Arabidopsis thaliana Vesicle transport v-SNARE 11 (VTI11)

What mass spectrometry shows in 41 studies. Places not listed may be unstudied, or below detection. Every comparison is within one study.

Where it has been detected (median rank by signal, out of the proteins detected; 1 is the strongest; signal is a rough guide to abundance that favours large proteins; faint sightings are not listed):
  seed: rank 910 of 4400 (2 studies, 730 to 1100)
  dry seed: rank 780 of 2800 (1 study)
  cell suspension culture: rank 1500 of 4800 (1 study)
  cultured cells: rank 1300 of 3500 (3 studies, 810 to 3000)
  root: rank 1800 of 6600 (5 studies, 800 to 3000)
  seedling: rank 2000 of 4900 (12 studies, middle half 1800 to 3100)
  whole plant: rank 2200 of 4600 (5 studies, 860 to 3400)
  shoot: rank 2300 of 5200 (4 studies, 1900 to 3700)
  leaf epidermis: rank 2000 of 3700 (1 study)
  leaf epidermis (Arabidopsis thaliana with Fusarium graminearum): rank 2000 of 3600 (1 study)
  rosette: rank 2300 of 4600 (2 studies, 1600 to 3100)
  leaf: rank 2100 of 3700 (3 studies, 2000 to 2200)

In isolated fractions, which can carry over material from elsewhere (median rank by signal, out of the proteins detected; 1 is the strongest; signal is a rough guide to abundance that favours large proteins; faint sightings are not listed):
  root, plasma membrane: rank 450 of 4800 (1 study)
  seed, polysomes: rank 560 of 5300 (1 study)
  leaf, membranes: rank 470 of 2600 (1 study)
  cultured cells, clathrin-coated vesicles: rank 590 of 3400 (1 study)
  seed, monosomes: rank 860 of 6300 (1 study)

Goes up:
  rosette leaves of hydroponically grown Arabidopsis thaliana Col-0 plants | simultaneous copper and iron deficiency vs control | 1.6x (n=4)
  6-day-old Arabidopsis thaliana Col-0 seedlings | lincomycin vs untreated, in Col-0 | 1.6x (n=3)
  Arabidopsis thaliana Col-0 plants | carbon starvation vs control with carbon | 1.5x (n=4)
  Arabidopsis thaliana Col-0 plants | nitrogen starvation vs control with nitrogen | 1.6x (n=4)
  Arabidopsis thaliana plants | nitrogen starvation vs control with nitrogen, in atg5 knockout | 1.5x (n=4)
  Arabidopsis thaliana plants | nitrogen starvation vs control with nitrogen, in atg7 knockout | 1.8x (n=4)
  Arabidopsis thaliana plants | nitrogen starvation vs control with nitrogen, in atg8 nine-gene mutant | 1.7x (n=4)

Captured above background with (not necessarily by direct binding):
  streptavidin pull-downs from roots of Arabidopsis thaliana seedlings fed biotin | CASP1-TurboID vs plasma membrane TurboID (SYP122) | 4.4x (n=3)